**WSB2, WD repeat and SOCS box-containing protein 2, Homo sapiens [Q9NYS7]**

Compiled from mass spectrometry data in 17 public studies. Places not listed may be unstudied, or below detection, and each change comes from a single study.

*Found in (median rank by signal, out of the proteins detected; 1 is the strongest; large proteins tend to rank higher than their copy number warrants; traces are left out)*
intestinal organoid monolayers (Homo sapiens with microbial community)	no. 2700 of 6300 (1 study)
cerebral cortex	no. 2700 of 5200 (2 studies, 2100 to 3300)
hCMEC/D3 cells	no. 2200 of 3200 (1 study)
frontal cortex	no. 2900 of 5500 (2 studies, 2200 to 3700)
LNCaP cells	no. 5000 of 8800 (1 study)

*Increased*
human jejunal enteroids derived from adult stem cells | basal-out suspension culture vs Matrigel culture, both in differentiation medium for 6 days | quantified only in Basal-out enteroids (n=4)
human jejunal enteroids derived from adult stem cells | apical-out suspension culture vs Matrigel culture, both in differentiation medium for 6 days | quantified only in Apical-out enteroids (n=4)
in vitro differentiated human SGBS adipocytes | 10 µM TBBPA vs DMSO (8 days) | 2.3-fold (n=4)
in vitro differentiated human SGBS adipocytes | 10 µM TBBPS vs DMSO (8 days) | 1.9-fold (n=4)
in vitro differentiated human SGBS adipocytes | 10 µM TCBPA vs DMSO (8 days) | 1.7-fold (n=4)
in vitro differentiated human SGBS adipocytes | 10 µM TCBPS vs DMSO (8 days) | 1.8-fold (n=4)
human SH-SY5Y neuroblastoma cells | differentiation for 10 days vs undifferentiated, wild type | quantified only in WT differentiated 10 (n=3)
human SW1222 colorectal cancer cells | hypoxia vs normoxia, both at pH 6.4 | 4.2-fold (n=3)
human SW1222 colorectal cancer cells | acidic pH 6.4 vs pH 7.4, both in hypoxia | 2.3-fold (n=3)

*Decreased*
human HCT-116 colon cancer cells | CB039 (24 h) vs DMSO | 1.6-fold (n=4)
human HT29 colorectal cancer cells | PHD2 and GSTP1 double knockout vs control | quantified only in Control (n=3)
NP-40-insoluble fraction of human IMR90 lung fibroblasts | replicative senescent vs proliferative, both ATP-supplemented | 1.6-fold (n=4)
NP-40-soluble fraction of human IMR90 lung fibroblasts | replicative senescent vs proliferative | 1.8-fold (n=4)
total lysate of human IMR90 lung fibroblasts | replicative senescent vs proliferative | 1.6-fold (n=4)
proliferative early-passage human IMR90 lung fibroblasts | DMAG-17 (3 days) vs untreated | 8.9-fold (n=3)
proliferative early-passage human IMR90 lung fibroblasts | serum starvation (0.01% FBS, 1 day) vs complete medium | 1.8-fold (n=3)
human induced pluripotent stem cells 201B7 vs human dermal fibroblasts HDF1388 in culture | iPSC 201B7 vs parental dermal fibroblasts | quantified only in Fibroblasts (n=3)
human LNCaP cells | compound T (48 h) vs DMSO | 2.2-fold (n=3)
human PANC-1 pancreatic cancer cells | PRLX-93936 (500 nM, 10 h) vs DMSO | 1.7-fold (n=3)

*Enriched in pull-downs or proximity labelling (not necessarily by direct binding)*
anti-FLAG pull-downs from human BT-12 atypical teratoid rhabdoid tumor cells | 3xFLAG-AMBRA1 pull-down vs 3xFLAG alone, both with pevonedistat | quantified only in BT12 AMBRA1 inhibitor (n=5)